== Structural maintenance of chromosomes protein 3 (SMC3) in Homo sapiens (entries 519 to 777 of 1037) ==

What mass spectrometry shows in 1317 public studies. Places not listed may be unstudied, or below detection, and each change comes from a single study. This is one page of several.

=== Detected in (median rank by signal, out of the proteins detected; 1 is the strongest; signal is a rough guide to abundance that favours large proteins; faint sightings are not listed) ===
• iPSC-derived neural stem cells	#680 of 1500 (1 study)
• CuFi-5 cells	#1100 of 3700 (1 study)
• EBC-1 cells	#1300 of 5000 (2 studies, 1200 to 1300)
• LX-2 cells	#1500 of 7300 (2 studies, 1200 to 1900)
• BT-20 cells	#1400 of 6000 (2 studies, 310 to 2500)
• patient-derived tumoroids	#1500 of 6600 (1 study)
• MEG-01 cells	#1500 of 7300 (2 studies, 1500 to 1600)
• HEL cells	#1300 of 5500 (1 study)
• liver spheroids	#1400 of 5900 (1 study)
• N/TERT keratinocytes	#1200 of 4700 (1 study)
• dermal lymphatic endothelial cells	#1200 of 4600 (1 study)
• OV231 cells	#1500 of 7200 (1 study)
• HSC-6 cells	#1000 of 3200 (1 study)
• SK-N-BE(2)-C cells	#1300 of 4700 (1 study)
• trophoblast stem cells	#1300 of 5200 (2 studies, 590 to 2100)
• HFF-1 cells (Homo sapiens with Monkeypox virus)	#1000 of 3000 (1 study)
• ABC-1 cells	#1100 of 3300 (1 study)
• adrenal gland	#1500 of 6900 (2 studies, 1200 to 1900)
• skeletal muscle organoids	#560 of 920 (1 study)
• BT40 cells	#1300 of 4600 (1 study)
• IMR-32 cells	#1100 of 3200 (1 study)
• UPMM2 cells	#1000 of 3000 (1 study)
• coronary artery smooth muscle cells	#1200 of 4000 (1 study)
• bone marrow	#1200 of 3800 (2 studies, 1000 to 1300)
• OV81.2 cells	#1600 of 7200 (1 study)
• NIH:OVCAR-3 cells	#1300 of 4900 (1 study)
• HUVEC	#1500 of 6500 (5 studies, 770 to 2100)
• breast	#1200 of 4200 (4 studies, 310 to 2500)
• T47D cells	#1300 of 4300 (8 studies, middle half 470 to 1600)
• BEAS-2B cells	#1400 of 5100 (2 studies, 1000 to 1700)
• Hs 766T cells	#940 of 2400 (2 studies, 800 to 1100)
• transplanted colon organoids	#1300 of 4700 (1 study)
• metastatic tumor	#890 of 2100 (1 study)
• meninges	#1100 of 3100 (1 study)
• lymphoma cell lines	#1900 of 9100 (1 study)
• podocytes	#1000 of 2700 (2 studies, 910 to 1100)
• thoracic aorta	#1600 of 6800 (1 study)
• CaOV3 cells	#1400 of 5000 (1 study)
• KGN cells	#1300 of 4100 (3 studies, 860 to 2800)
• AC16 cells	#1600 of 6500 (2 studies, 1300 to 1900)
• skin	#1200 of 3600 (8 studies, middle half 980 to 1600)
• iPSC-derived midbrain progenitor cells	#1600 of 6700 (1 study)
• mammary epithelial and breast cancer cell lines	#1300 of 4300 (1 study)
• C-33 A cells	#740 of 1400 (1 study)
• OVSAHO cells	#1400 of 5000 (1 study)
• lung	#1300 of 4000 (8 studies, middle half 900 to 1600)
• RMG-1 cells	#1000 of 2500 (1 study)
• kidney tubules	#1400 of 5000 (1 study)
• U-87 MG cells	#1500 of 5200 (4 studies, 730 to 1700)
• HEK293A cells	#1400 of 4400 (1 study)
• A2780 cells	#1800 of 7300 (3 studies, 1300 to 1800)
• iPSC-derived astrocytes	#1700 of 6800 (4 studies, 790 to 2700)
• THP-1 macrophages	#1400 of 4800 (8 studies, middle half 930 to 2100)
• intestinal epithelial cell monolayers	#1500 of 5500 (1 study)
• PC-3 cells	#1600 of 5800 (10 studies, middle half 640 to 1600)
• small airway	#1100 of 2600 (1 study)
• MCF10A cells	#1400 of 4500 (10 studies, middle half 990 to 1700)
• MCF7-TR cells	#1200 of 3100 (1 study)
• hematopoietic stem cells	#1200 of 3500 (1 study)
• umbilical vein endothelial cells	#1500 of 5400 (5 studies, 750 to 2400)
• brain microvascular endothelial cells	#1500 of 4900 (5 studies, 760 to 1700)
• teratoma	#1200 of 3400 (1 study)
• CHLA-266 cells	#1100 of 2700 (1 study)
• aortic endothelial cells	#1600 of 6100 (2 studies, 860 to 2400)
• 786-O cells	#980 of 2200 (1 study)
• dental pulp stem cells	#1400 of 4400 (1 study)
• MNT-1 cells	#1600 of 5800 (2 studies, 1000 to 2200)
• lung tumor	#1500 of 4700 (5 studies, 1000 to 3300)
• colon cancer cells	#1700 of 6100 (1 study)
• JHOC-5 cells	#1800 of 6900 (2 studies, 1500 to 2000)
• 2102Ep cells	#1200 of 3200 (1 study)
• HPDE cells	#1100 of 2500 (1 study)
• meningioma	#710 of 1100 (1 study)
• cerebellum	#1300 of 3700 (4 studies, 830 to 2100)
• colon organoids	#1300 of 3300 (3 studies, 810 to 1400)
• brain	#1600 of 5700 (2 studies, 1500 to 1800)
• colorectal tumor	#1400 of 4000 (5 studies, 1200 to 1700)
• H1299 cells	#1900 of 7300 (3 studies, 1600 to 2800)
• HFE cells	#900 of 1700 (1 study)
• dermal fibroblasts	#1700 of 5700 (8 studies, middle half 1500 to 2200)
• H4 neuroglioma cells	#1300 of 3500 (1 study)
• A375R cells	#1700 of 5600 (1 study)
• 3D bone model	#1300 of 3300 (1 study)
• differentiated neural progenitor cells	#1700 of 5900 (1 study)
• heart left ventricle	#1600 of 5500 (3 studies, 650 to 3600)
• esophagus	#1300 of 3400 (5 studies, 400 to 2000)
• endothelial colony forming cells	#2000 of 8300 (1 study)
• liver metastasis	#1900 of 7000 (1 study)
• THP-1 cells (Homo sapiens with Mycobacterium marinum)	#1200 of 3100 (1 study)
• melanoma	#1900 of 7300 (3 studies, 460 to 2500)
• MKN cells	#1100 of 2200 (1 study)
• monocyte-derived macrophages	#1600 of 5000 (8 studies, middle half 1300 to 2000)
• H226 cells	#1300 of 3100 (1 study)
• epidermal keratinocytes	#1400 of 3400 (2 studies, 1200 to 1500)
• diffuse intrinsic pontine glioma cells	#1200 of 2600 (1 study)
• skin fibroblasts	#1500 of 4300 (8 studies, middle half 1300 to 2100)
• sputum	#1000 of 1800 (1 study)
• meibomian gland carcinoma cells	#1400 of 3800 (1 study)
• bronchial epithelial cells	#1400 of 3700 (3 studies, 1100 to 2100)
• organotypic epidermis	#1900 of 6700 (1 study)
• NUGC cells	#1100 of 2200 (1 study)
• CFPAC-1 cells	#1100 of 2200 (2 studies, 1000 to 1200)
• CD8+ T cell clones	#1300 of 2800 (1 study)
• SCC-25 cells	#1400 of 3300 (1 study)
• colon mucosa	#1500 of 3700 (4 studies, 810 to 1700)
• MDA-MB-436 cells	#960 of 1600 (1 study)
• olfactory mucosa	#1400 of 3300 (1 study)
• NCI-H2030 cells	#1800 of 5600 (2 studies, 1600 to 2000)
• macrophages	#1400 of 3600 (2 studies, 1000 to 1900)
• pheochromocytoma cells	#1500 of 3600 (1 study)
• KURAMOCHI cells	#1700 of 5100 (1 study)
• LN-18 cells	#1200 of 2300 (1 study)
• VL-17A cells	#1900 of 6100 (1 study)
• iPSC-derived dopaminergic neurons	#2300 of 8800 (1 study)
• H1688 cells	#1100 of 2200 (1 study)
• A549-ACE2 cells (Homo sapiens with Severe acute respiratory syndrome-related coronavirus)	#1900 of 5700 (1 study)
• colon submucosa/wall	#1400 of 3000 (1 study)
• soleus muscle	#1900 of 5800 (1 study)
• differentiated SH-SY5Y cells	#900 of 1300 (1 study)
• pancreas	#1500 of 3600 (6 studies, 610 to 2700)
• oral squamous cell carcinoma	#1700 of 4600 (1 study)
• breast tumor	#1600 of 4100 (7 studies, 360 to 2000)
• hepatocytes	#1700 of 4500 (5 studies, 1100 to 2600)
• HGEK-16 gingival keratinocytes (Homo sapiens with Aggregatibacter actinomycetemcomitans)	#1400 of 3300 (1 study)
• ascending colon	#1200 of 2300 (1 study)
• cardiac organoids	#1800 of 5200 (2 studies, 1800 to 1900)
• coronary artery endothelial cells	#1700 of 4700 (3 studies, 1700 to 1900)
• trophectoderm stem cells	#1400 of 3000 (1 study)
• sonicate fluid	#1300 of 2700 (1 study)
• glioblastoma primary cells	#1400 of 3200 (1 study)
• cartilage chondrocytes	#1400 of 3100 (1 study)
• SK-HEP-1 cells	#1600 of 3600 (1 study)
• HGEK-16 gingival keratinocytes	#1400 of 3100 (1 study)
• intestinal organoid monolayers (Homo sapiens with microbial community)	#2100 of 6300 (1 study)
• monocyte-derived mature dendritic cells (Homo sapiens with Human alphaherpesvirus 1)	#1600 of 3900 (1 study)
• right atrium	#1900 of 5200 (2 studies, 1200 to 2700)
• CA1 region of hippocampus	#1900 of 5300 (1 study)
• BT12 cells	#1300 of 2400 (1 study)
• visceral adipose tissue	#1300 of 2300 (1 study)
• placenta	#1100 of 1600 (1 study)
• imBMEP-A cells	#1600 of 3500 (1 study)
• mature monocyte-derived dendritic cells (Homo sapiens with human herpesvirus 1)	#1700 of 3800 (1 study)
• SK-BR-3 cells	#2000 of 5600 (3 studies, 460 to 3600)
• white matter	#2300 of 6900 (1 study)
• nasal epithelium ALI culture	#1800 of 4300 (1 study)
• high-grade glioma	#1900 of 4600 (1 study)
• stem cell-derived islets	#1900 of 4700 (1 study)
• bronchoalveolar lavage fluid	#1900 of 4600 (1 study)
• hepatic stellate cells	#2200 of 6400 (1 study)
• granulosa cells	#2000 of 5200 (2 studies, 1500 to 2500)
• myocardium	#2200 of 6000 (1 study)
• cortical neurons	#1300 of 2200 (1 study)
• nasal epithelium ALI culture (Homo sapiens with Severe acute respiratory syndrome coronavirus 2)	#1800 of 4300 (1 study)
• iPSC-derived endothelial cells	#2300 of 6700 (1 study)
• myotubes	#2000 of 4800 (1 study)
• HGEK-16 gingival keratinocytes (Homo sapiens with Aggregatibacter aphrophilus)	#1600 of 3300 (1 study)
• urinary bladder	#1900 of 4600 (1 study)
• adipose-derived stem cells	#1600 of 3100 (1 study)
• adrenal medulla	#1400 of 2400 (1 study)
• paraganglioma	#1700 of 3500 (1 study)
• cardiac microtissue	#1700 of 3300 (1 study)
• MDA-MB-415 cells	#1900 of 4000 (1 study)
• HGEK-16 gingival keratinocytes (Homo sapiens with Aggregatibacter aphrophilus with Aggregatibacter actinomycetemcomitans)	#1700 of 3300 (1 study)
• bone marrow mesenchymal stromal cells	#2100 of 4800 (2 studies, 1900 to 2200)
• epithelium overlying fibroblastic foci	#1500 of 2500 (1 study)
• blastocyst	#2300 of 5800 (1 study)
• colon goblet cells	#2500 of 6800 (1 study)
• PANC-1 and stellate cell co-culture	#1400 of 2200 (1 study)
• dentate gyrus	#2100 of 4900 (1 study)
• colorectal adenoma	#2200 of 5200 (2 studies, 2100 to 2300)
• limbal epithelial stem cells	#2000 of 4100 (1 study)
• mature monocyte-derived dendritic cells	#1900 of 3800 (1 study)
• monocyte-derived mature dendritic cells	#1900 of 3900 (1 study)
• monocyte-derived dendritic cells	#1400 of 2100 (1 study)
• Purkinje cells	#1800 of 3400 (1 study)
• bronchial epithelial cells (Homo sapiens with Severe acute respiratory syndrome-related coronavirus)	#2300 of 5400 (1 study)
• esophageal epithelium	#1500 of 2500 (1 study)
• endometrium	#1900 of 4000 (1 study)
• sperm	#2500 of 6300 (2 studies, 740 to 4200)
• skeletal muscle fibers	#1600 of 2800 (2 studies, 1100 to 2200)
• urine	#1500 of 2300 (1 study)
• Tig120 fibroblasts	#1800 of 3500 (1 study)
• hippocampus	#2100 of 4700 (2 studies, 2000 to 2300)
• muscle-tendon tissue	#1700 of 3000 (1 study)
• dermis	#1600 of 2500 (2 studies, 1300 to 1900)
• neuroepithelial stem cells	#1800 of 3200 (1 study)
• induced hepatocytes	#2400 of 5900 (1 study)
• bile duct	#2200 of 4600 (1 study)
• HCC1937 cells	#2000 of 4100 (1 study)
• gingival crevicular fluid (Homo sapiens with microbial community)	#1600 of 2500 (1 study)
• C3A cells	#1900 of 3400 (1 study)
• bronchial epithelial cells (Homo sapiens with Severe acute respiratory syndrome coronavirus 2)	#2300 of 5400 (1 study)
• interventricular septum	#2400 of 5400 (1 study)
• liver	#2200 of 4800 (16 studies, middle half 1900 to 2900)
• kidney	#2000 of 3900 (5 studies, 940 to 2500)
• skeletal muscle myotubes	#1900 of 3400 (2 studies, 1600 to 2200)
• IMR-90 cells	#2800 of 7500 (1 study)
• primary hepatocytes	#2400 of 5400 (2 studies, 1400 to 3400)
• epidermis of skin equivalent	#2000 of 3700 (1 study)
• subcutaneous adipose tissue	#2100 of 3900 (2 studies, 1300 to 2900)
• fibroblastic foci	#1700 of 2700 (1 study)
• glioblastoma tumor	#1900 of 3100 (1 study)
• heart	#2000 of 3600 (2 studies, 1000 to 3000)
• entorhinal cortex	#2300 of 4800 (1 study)
• UMRC-2 cells	#1600 of 2400 (1 study)
• microglia	#2800 of 7200 (1 study)
• circulating osteoprogenitor cells	#1800 of 2900 (1 study)
• monocyte-derived mature dendritic cells (Homo sapiens with Human alphaherpesvirus 2)	#2100 of 3900 (1 study)
• perirhinal cortex	#2400 of 4900 (1 study)
• iPSC-derived midbrain dopaminergic neurons	#2800 of 6800 (2 studies, 2700 to 2900)
• AGS cells	#2500 of 5300 (3 studies, 2200 to 2500)
• brown adipocytes	#1900 of 3100 (1 study)
• mitral valve	#1800 of 3000 (1 study)
• HCT-15 cells	#2600 of 5900 (2 studies, 1300 to 3900)
• femoral artery	#2100 of 3600 (1 study)
• cerebral cortex	#2700 of 6200 (2 studies, 2600 to 2800)
• cholangiocytes	#3000 of 7500 (1 study)
• aortic smooth muscle cells	#2500 of 5300 (1 study)
• skin organoid epidermis	#3000 of 7100 (1 study)
• head and neck squamous cell carcinoma tumor	#3400 of 9200 (1 study)
• olfactory bulb	#1900 of 3000 (2 studies, 1800 to 2100)
• epithelial cells	#1900 of 2900 (1 study)
• SGBS preadipocytes	#1800 of 2600 (1 study)
• right atrial appendage	#2200 of 3900 (1 study)
• differentiated neurons	#2000 of 3200 (1 study)
• hepatic progenitor cells	#2100 of 3400 (1 study)
• melanoma tumor	#1900 of 2700 (1 study)
• carotid atherosclerotic plaque	#2500 of 4400 (1 study)
• jejunal enterocytes	#2900 of 6200 (1 study)
• intracellular in epithelial cells (Pseudomonas aeruginosa with Homo sapiens)	#2400 of 4200 (1 study)
• choroid plexus organoids	#3000 of 6300 (1 study)
• mature monocyte-derived dendritic cells (Homo sapiens with human herpesvirus 2)	#2400 of 3800 (1 study)
• left ventricle	#3000 of 6200 (3 studies, 2800 to 3400)
• skeletal muscle	#2700 of 4900 (2 studies, 2400 to 2900)
• left atrium	#2800 of 5300 (1 study)
• pancreatic cancer cell lines	#2300 of 3500 (1 study)
• 2-cell embryo	#3100 of 6100 (1 study)
• myoblasts	#2300 of 3400 (1 study)
• bone marrow mesenchymal progenitor cells	#2400 of 3500 (1 study)
• HFF cells infected with parasites (Toxoplasma gondii with Homo sapiens)	#2600 of 4000 (1 study)
• jejunal enteroids	#3400 of 6700 (1 study)
• substantia nigra	#3100 of 5200 (1 study)
• jejunal mucosa	#3500 of 6400 (1 study)
• cultured adipocytes	#3600 of 6000 (1 study)

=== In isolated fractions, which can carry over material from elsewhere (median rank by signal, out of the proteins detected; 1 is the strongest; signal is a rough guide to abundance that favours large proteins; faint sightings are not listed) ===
• Huh7 cells, nucleus	#30 of 4200 (1 study)
• RPE1 cells, chromatin	#72 of 4600 (1 study)
• fibroblasts, nucleus (Homo sapiens with Murine respirovirus)	#99 of 6600 (1 study)
• fibroblasts, nucleus	#99 of 6600 (1 study)
• KBM-7 cells, chromatin	#70 of 3200 (1 study)
• DiFi cells, extracellular nanoparticles	#62 of 1300 (1 study)
• K562 cells, NP-40-soluble fraction	#150 of 5400 (1 study)
• HEK293 cells, chromatin	#140 of 4500 (1 study)
• cerebral cortex, sarkosyl-insoluble fraction	#95 of 1800 (1 study)
• keratinocytes, integrin adhesion complexes	#110 of 1500 (1 study)
• HBEC34-KT cells, culture medium	#240 of 5000 (1 study)
• colorectal cancer cell lines, culture medium	#220 of 4100 (1 study)
• HL-60 cells, nucleus	#150 of 1600 (2 studies, 140 to 160)
• HEK293F cells, nucleus	#280 of 5100 (1 study)
• ARH-77 cells, cell surface	#200 of 2500 (1 study)